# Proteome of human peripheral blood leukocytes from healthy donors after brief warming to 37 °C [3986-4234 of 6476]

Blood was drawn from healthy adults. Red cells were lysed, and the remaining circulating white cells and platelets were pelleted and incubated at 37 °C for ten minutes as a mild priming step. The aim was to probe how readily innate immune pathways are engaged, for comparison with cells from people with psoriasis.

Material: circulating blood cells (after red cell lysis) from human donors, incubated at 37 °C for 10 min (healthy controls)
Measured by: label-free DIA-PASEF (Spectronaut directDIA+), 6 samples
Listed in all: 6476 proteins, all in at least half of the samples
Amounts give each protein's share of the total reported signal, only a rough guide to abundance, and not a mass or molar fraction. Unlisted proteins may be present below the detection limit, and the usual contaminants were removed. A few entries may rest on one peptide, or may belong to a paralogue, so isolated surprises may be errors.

| gene | description | share (ppm) |
| --- | --- | --- |
| COQ9 | Ubiquinone biosynthesis protein COQ9, mitochondrial | 9.5 |
| HDLBP | Vigilin | 9.5 |
| MKI67 | Proliferation marker protein Ki-67 | 9.5 |
| DAP3 | Small ribosomal subunit protein mS29 | 9.5 |
| TOMM34 | Mitochondrial import receptor subunit TOM34 | 9.5 |
| GSTM3 | Glutathione S-transferase Mu 3 | 9.5 |
| ITPR2 | Inositol 1,4,5-trisphosphate-gated calcium channel ITPR2 | 9.5 |
| PCCA | Propionyl-CoA carboxylase alpha chain, mitochondrial | 9.5 |
| ADGB | Androglobin | 9.4 |
| SLC25A10 | Mitochondrial dicarboxylate carrier | 9.4 |
| UBE3A | Ubiquitin-protein ligase E3A | 9.4 |
| MORF4L1 | Mortality factor 4-like protein 1 | 9.4 |
| TMEM123 | Porimin | 9.4 |
| RRM2B | ribonucleoside-diphosphate reductase | 9.4 |
| SEL1L | Protein sel-1 homolog 1 | 9.4 |
| FAM169A | Soluble lamin-associated protein of 75 kDa | 9.4 |
| RNF123 | E3 ubiquitin-protein ligase RNF123 | 9.4 |
| SEMA4D | Semaphorin-4D | 9.4 |
| MYOF | Myoferlin | 9.4 |
| LIN7A | Protein lin-7 homolog A | 9.4 |
| SLC18A2 | Synaptic vesicular amine transporter | 9.3 |
| TRAF6 | TNF receptor-associated factor 6 | 9.3 |
| NOL7 | U3 small nucleolar RNA-associated protein NOL7 | 9.3 |
| PPFIA1 | Liprin-alpha-1 | 9.3 |
| PSME4 | Proteasome activator complex subunit 4 | 9.3 |
| GLMN | Glomulin | 9.3 |
| PTAFR | Platelet-activating factor receptor | 9.3 |
| KDM3B | Lysine-specific demethylase 3B | 9.3 |
| USP4 | Ubiquitin carboxyl-terminal hydrolase 4 | 9.3 |
| SYTL3 | Synaptotagmin-like protein 3 | 9.3 |
| TMEM179B | Transmembrane protein 179B | 9.3 |
| YES1 | Tyrosine-protein kinase Yes | 9.3 |
| PWP1 | Periodic tryptophan protein 1 homolog | 9.3 |
| FAM120B | Constitutive coactivator of peroxisome proliferator-activated receptor gamma | 9.3 |
| SIAE | Sialate O-acetylesterase | 9.3 |
| TRMT112 | Multifunctional methyltransferase subunit TRM112-like protein | 9.3 |
| SLC40A1 | Ferroportin | 9.3 |
| SERPINF1 | Pigment epithelium-derived factor | 9.3 |
| PNPT1 | Polyribonucleotide nucleotidyltransferase 1, mitochondrial | 9.3 |
| RASL12 | Ras-like protein family member 12 | 9.3 |
| TLR1 | Toll-like receptor 1 | 9.3 |
| RABEP1 | Rab GTPase-binding effector protein 1 | 9.3 |
| MED8 | Mediator of RNA polymerase II transcription subunit 8 | 9.3 |
| USP3 | Ubiquitin carboxyl-terminal hydrolase 3 | 9.2 |
| APOO | MICOS complex subunit MIC26 | 9.2 |
| AASDHPPT | L-aminoadipate-semialdehyde dehydrogenase-phosphopantetheinyl transferase | 9.2 |
| RPS6KA5 | Ribosomal protein S6 kinase alpha-5 | 9.2 |
| MYD88 | Myeloid differentiation primary response protein MyD88 | 9.2 |
| TOR1AIP2 | Torsin-1A-interacting protein 2 | 9.2 |
| IPO8 | Importin-8 | 9.2 |
| WAPL | Wings apart-like protein homolog | 9.2 |
| MAPK1IP1L | MAPK-interacting and spindle-stabilizing protein-like | 9.2 |
| NAXD | ATP-dependent (S)-NAD(P)H-hydrate dehydratase | 9.2 |
| NDUFB11 | NADH dehydrogenase [ubiquinone] 1 beta subcomplex subunit 11, mitochondrial | 9.2 |
| CLASP2 | CLIP-associating protein 1 | 9.2 |
| MICU1 | Calcium uptake protein 1, mitochondrial | 9.2 |
| INAFM2 | Putative transmembrane protein INAFM2 | 9.2 |
| ATG4B | Cysteine protease ATG4B | 9.2 |
| INTS9 | Integrator complex subunit 9 | 9.2 |
| SLC12A9 | Solute carrier family 12 member 9 | 9.2 |
| CASP7 | Caspase 7 | 9.2 |
| SIRPG | Signal-regulatory protein gamma | 9.2 |
| RAMAC | RNA guanine-N7 methyltransferase activating subunit | 9.2 |
| P2RY13 | P2Y purinoceptor 13 | 9.2 |
| MGMT | Methylated-DNA--protein-cysteine methyltransferase | 9.1 |
| FBXW11 | F-box/WD repeat-containing protein 11 | 9.1 |
| CENPC | Centromere protein C | 9.1 |
| GPHN | Gephyrin | 9.1 |
| TOP1MT | DNA topoisomerase I | 9.1 |
| LRPAP1 | Alpha-2-macroglobulin receptor-associated protein | 9.1 |
| TMEM50B | Transmembrane protein 50B | 9.1 |
| MRPL17 | Large ribosomal subunit protein bL17m | 9.1 |
| KIF21B | Kinesin-like protein KIF21B | 9.1 |
| RFC3 | Replication factor C subunit 3 | 9.1 |
| HYCC1 | Hyccin | 9.1 |
| AGPAT1 | 1-acyl-sn-glycerol-3-phosphate acyltransferase alpha | 9.1 |
| EOGT | EGF domain-specific O-linked N-acetylglucosamine transferase | 9.1 |
| SYNRG | Synergin gamma | 9.1 |
| SLC25A46 | Mitochondrial outer membrane protein SLC25A46 | 9.1 |
| MBP | Myelin basic protein | 9.1 |
| HIF1AN | Hypoxia-inducible factor 1-alpha inhibitor | 9.1 |
| SNTB2 | Beta-2-syntrophin | 9.1 |
| TBC1D10A | TBC1 domain family member 10A | 9 |
| RBM27 | RNA-binding protein 27 | 9 |
| AQP3 | Aquaporin-3 | 9 |
| SLC30A1 | Proton-coupled zinc antiporter SLC30A1 | 9 |
| SLC27A4 | Long-chain fatty acid transport protein 4 | 9 |
| CIAO3 | Cytosolic iron-sulfur assembly component 3 | 9 |
| OS9 | Protein OS-9 | 9 |
| SZRD1 | SUZ RNA-binding domain-containing | 9 |
| TJP2 | Tight junction protein 2 | 9 |
| SKIC2 | Superkiller complex protein 2 | 9 |
| RILP | Rab-interacting lysosomal protein | 9 |
| SH2D3C | SH2 domain-containing protein 3C | 9 |
| TUBGCP4 | Gamma-tubulin complex component 4 | 9 |
| KIAA0586 | Protein TALPID3 | 9 |
| LAT2 | Linker for activation of T-cells family member 2 | 9 |
| EEF2K | Eukaryotic elongation factor 2 kinase | 9 |
| MTSS1 | Protein MTSS 1 | 9 |
| UBE3B | Ubiquitin-protein ligase E3B | 9 |
| TRIM33 | E3 ubiquitin-protein ligase TRIM33 | 9 |
| CCDC43 | Coiled-coil domain-containing protein 43 | 9 |
| ABAT | 4-aminobutyrate aminotransferase, mitochondrial | 8.9 |
| PAXBP1 | PAX3- and PAX7-binding protein 1 | 8.9 |
| MAPK9 | Mitogen-activated protein kinase 9 | 8.9 |
| LDLR | Low-density lipoprotein receptor | 8.9 |
| RBM47 | RNA-binding protein 47 | 8.9 |
| RFC2 | Replication factor C subunit 2 | 8.9 |
| MED4 | Mediator of RNA polymerase II transcription subunit 4 | 8.9 |
| SLC25A13 | Electrogenic aspartate/glutamate antiporter SLC25A13, mitochondrial | 8.9 |
| MLLT1 | Protein ENL | 8.9 |
| INPP5K | Inositol polyphosphate 5-phosphatase K | 8.9 |
| PHIP | PH-interacting protein | 8.9 |
| MEF2D | Myocyte-specific enhancer factor 2D | 8.9 |
| FLI1 | Friend leukemia integration 1 transcription factor | 8.9 |
| MYO1E | Unconventional myosin-Ie | 8.9 |
| CRNKL1 | Crooked neck-like protein 1 | 8.9 |
| BLOC1S5 | Biogenesis of lysosome-related organelles complex 1 subunit 5 | 8.9 |
| MVK | Mevalonate kinase | 8.9 |
| CNOT7 | CCR4-NOT transcription complex subunit 7 | 8.9 |
| UQCC1 | Ubiquinol-cytochrome c reductase complex assembly factor 1 | 8.9 |
| CARD11 | Caspase recruitment domain-containing protein 11 | 8.9 |
| BLOC1S2 | Biogenesis of lysosome-related organelles complex 1 subunit 2 | 8.9 |
| AP4E1 | AP-4 complex subunit epsilon-1 | 8.9 |
| MAP3K7 | Mitogen-activated protein kinase kinase kinase 7 | 8.9 |
| NFATC2 | Nuclear factor of activated T-cells, cytoplasmic 2 | 8.9 |
| A2M | Alpha-2-macroglobulin | 8.9 |
| SUSD1 | Sushi domain-containing protein 1 | 8.9 |
| PCF11 | Pre-mRNA cleavage complex 2 protein Pcf11 | 8.9 |
| CDS2 | Phosphatidate cytidylyltransferase 2 | 8.9 |
| A0A590UK80 | Lethal(3)malignant brain tumor-like protein 1 | 8.9 |
| SMPD4 | Sphingomyelin phosphodiesterase 4 | 8.9 |
| SERPINF2 | Alpha-2-antiplasmin | 8.8 |
| STK17B | Serine/threonine-protein kinase 17B | 8.8 |
| NELFA | Negative elongation factor A | 8.8 |
| RELCH | RAB11-binding protein RELCH | 8.8 |
| TOMM70 | Mitochondrial import receptor subunit TOM70 | 8.8 |
| PLEKHM2 | Pleckstrin homology domain-containing family M member 2 | 8.8 |
| PEX16 | Peroxisomal membrane protein PEX16 | 8.8 |
| CASS4 | Cas scaffolding protein family member 4 | 8.8 |
| NSD3 | Histone-lysine N-methyltransferase NSD3 | 8.8 |
| F8A1 | 40-kDa huntingtin-associated protein | 8.8 |
| ERI1 | 3'-5' exoribonuclease 1 | 8.8 |
| NDRG3 | Protein NDRG3 | 8.8 |
| HECTD1 | E3 ubiquitin-protein ligase HECTD1 | 8.8 |
| VPS51 | Vacuolar protein sorting-associated protein 51 homolog | 8.8 |
| RRM1 | Ribonucleoside-diphosphate reductase large subunit | 8.8 |
| SRXN1 | Sulfiredoxin-1 | 8.7 |
| TRAPPC12 | Trafficking protein particle complex subunit 12 | 8.7 |
| NUFIP2 | FMR1-interacting protein NUFIP2 | 8.7 |
| PPP2R5B | Serine/threonine-protein phosphatase 2A 56 kDa regulatory subunit beta isoform | 8.7 |
| FCGR2A | Low affinity immunoglobulin gamma Fc region receptor II-a | 8.7 |
| OSTM1 | Osteopetrosis-associated transmembrane protein 1 | 8.7 |
| MAP2K6 | Dual specificity mitogen-activated protein kinase kinase 6 | 8.7 |
| PQBP1 | Polyglutamine-binding protein 1 | 8.7 |
| HPF1 | Histone PARylation factor 1 | 8.7 |
| CHTOP | Chromatin target of PRMT1 protein | 8.7 |
| GEMIN5 | Gem-associated protein 5 | 8.7 |
| EIF2B3 | Translation initiation factor eIF2B subunit gamma | 8.7 |
| SAMSN1 | SAM domain-containing protein SAMSN-1 | 8.7 |
| ADAM17 | Disintegrin and metalloproteinase domain-containing protein 17 | 8.7 |
| PRKCQ | Protein kinase C theta type | 8.7 |
| GTF3C1 | General transcription factor 3C polypeptide 1 | 8.7 |
| CRBN | Protein cereblon | 8.7 |
| SMU1 | WD40 repeat-containing protein SMU1 | 8.7 |
| BLOC1S4 | Biogenesis of lysosome-related organelles complex 1 subunit 4 | 8.7 |
| COG5 | Conserved oligomeric Golgi complex subunit 5 | 8.7 |
| MAD1L1 | Mitotic spindle assembly checkpoint protein MAD1 | 8.7 |
| C8orf82 | UPF0598 protein C8orf82 | 8.7 |
| ALG1 | Chitobiosyldiphosphodolichol beta-mannosyltransferase | 8.6 |
| APOB | Apolipoprotein B-100 | 8.6 |
| DNAJC1 | DnaJ homolog subfamily C member 1 | 8.6 |
| TAF5 | Transcription initiation factor TFIID subunit 5 | 8.6 |
| PEX19 | Peroxisomal biogenesis factor 19 | 8.6 |
| NR3C1 | Glucocorticoid receptor | 8.6 |
| AKAP8 | A-kinase anchor protein 8 | 8.6 |
| CSGALNACT2 | Chondroitin sulfate N-acetylgalactosaminyltransferase 2 | 8.6 |
| MRPL50 | Large ribosomal subunit protein mL50 | 8.6 |
| DDX24 | ATP-dependent RNA helicase DDX24 | 8.6 |
| FBXO38 | F-box only protein 38 | 8.6 |
| PLG | Plasminogen | 8.6 |
| ACOT8 | Acyl-coenzyme A thioesterase 8 | 8.6 |
| MTMR9 | Myotubularin-related protein 9 | 8.6 |
| CTDSPL2 | CTD small phosphatase-like protein 2 | 8.5 |
| PRKD2 | Protein kinase D2 | 8.5 |
| LPP | Lipoma-preferred partner | 8.5 |
| OXER1 | Oxoeicosanoid receptor 1 | 8.5 |
| SYF2 | Pre-mRNA-splicing factor SYF2 | 8.5 |
| SMAD3 | Mothers against decapentaplegic homolog 3 | 8.5 |
| IDI1 | Isopentenyl-diphosphate Delta-isomerase 1 | 8.5 |
| VEZF1 | Vascular endothelial zinc finger 1 | 8.5 |
| ZC3HC1 | Zinc finger C3HC-type protein 1 | 8.5 |
| RIPOR1 | Rho family-interacting cell polarization regulator 1 | 8.5 |
| WDR43 | WD repeat-containing protein 43 | 8.5 |
| RNF40 | E3 ubiquitin-protein ligase BRE1B | 8.5 |
| ABHD5 | 1-acylglycerol-3-phosphate O-acyltransferase ABHD5 | 8.5 |
| VPS37B | Vacuolar protein sorting-associated protein 37B | 8.5 |
| FUBP3 | Far upstream element-binding protein 3 | 8.5 |
| MT-ND1 | NADH-ubiquinone oxidoreductase chain 1 | 8.5 |
| CHD2 | Chromodomain-helicase-DNA-binding protein 2 | 8.5 |
| SHTN1 | Shootin-1 | 8.5 |
| TRIP13 | Pachytene checkpoint protein 2 homolog | 8.4 |
| ASAP2 | Arf-GAP with SH3 domain, ANK repeat and PH domain-containing protein 2 | 8.4 |
| CBR3 | Carbonyl reductase [NADPH] 3 | 8.4 |
| XIAP | E3 ubiquitin-protein ligase XIAP | 8.4 |
| G6PC3 | Glucose-6-phosphatase 3 | 8.4 |
| PLCB3 | 1-phosphatidylinositol 4,5-bisphosphate phosphodiesterase beta-3 | 8.4 |
| YIPF4 | Protein YIPF4 | 8.4 |
| JAK2 | Tyrosine-protein kinase JAK2 | 8.4 |
| TRIP4 | Activating signal cointegrator 1 | 8.4 |
| IRAK4 | Interleukin-1 receptor-associated kinase 4 | 8.4 |
| ERGIC2 | Endoplasmic reticulum-Golgi intermediate compartment protein 2 | 8.4 |
| C4orf33 | UPF0462 protein C4orf33 | 8.4 |
| DNAJC11 | DnaJ homolog subfamily C member 11 | 8.4 |
| TAF4 | Transcription initiation factor TFIID subunit 4 | 8.4 |
| SERPINE2 | Glia-derived nexin | 8.4 |
| EMC3 | ER membrane protein complex subunit 3 | 8.4 |
| CFH | Complement factor H | 8.4 |
| JMJD6 | Bifunctional arginine demethylase and lysyl-hydroxylase JMJD6 | 8.4 |
| SCFD2 | Sec1 family domain-containing protein 2 | 8.4 |
| BCL2 | Apoptosis regulator Bcl-2 | 8.4 |
| POP1 | Ribonucleases P/MRP protein subunit POP1 | 8.4 |
| ADCY6 | Adenylate cyclase type 6 | 8.3 |
| SF3A2 | Splicing factor 3A subunit 2 | 8.3 |
| FPR1 | fMet-Leu-Phe receptor | 8.3 |
| HGH1 | Protein HGH1 homolog | 8.3 |
| MED20 | Mediator of RNA polymerase II transcription subunit 20 | 8.3 |
| PANK2 | Pantothenate kinase 2, mitochondrial | 8.3 |
| TIMM50 | Mitochondrial import inner membrane translocase subunit TIM50 | 8.3 |
| TMEM35B | Transmembrane protein 35B | 8.3 |
| WDFY3 | WD repeat and FYVE domain-containing protein 3 | 8.3 |
| HCCS | Holocytochrome c-type synthase | 8.3 |
| RERE | Arginine-glutamic acid dipeptide repeats protein | 8.3 |
| SIRPB2 | Signal-regulatory protein beta-2 | 8.3 |
| NTPCR | Chromosome 1 open reading frame 57, isoform CRA_a | 8.3 |
| PYHIN1 | Pyrin and HIN domain-containing protein 1 | 8.3 |
| RPRD2 | Regulation of nuclear pre-mRNA domain-containing protein 2 | 8.3 |
| MIDEAS | Mitotic deacetylase associated SANT domain protein | 8.3 |
| TOMM22 | Mitochondrial import receptor subunit TOM22 homolog | 8.3 |
| MAGED2 | Melanoma-associated antigen D2 | 8.2 |
| MPC2 | Mitochondrial pyruvate carrier 2 | 8.2 |
| PIK3R4 | Phosphoinositide 3-kinase regulatory subunit 4 | 8.2 |
| HELZ2 | 3'-5' exoribonuclease HELZ2 | 8.2 |
| ANGPT1 | Angiopoietin-1 | 8.2 |
| NABP1 | SOSS complex subunit B2 | 8.2 |
| METTL14 | N(6)-adenosine-methyltransferase non-catalytic subunit METTL14 | 8.2 |
| RABGGTB | Geranylgeranyl transferase type-2 subunit beta | 8.2 |
| UPF3B | Regulator of nonsense transcripts 3B | 8.2 |
| VPS52 | Vacuolar protein sorting-associated protein 52 homolog | 8.2 |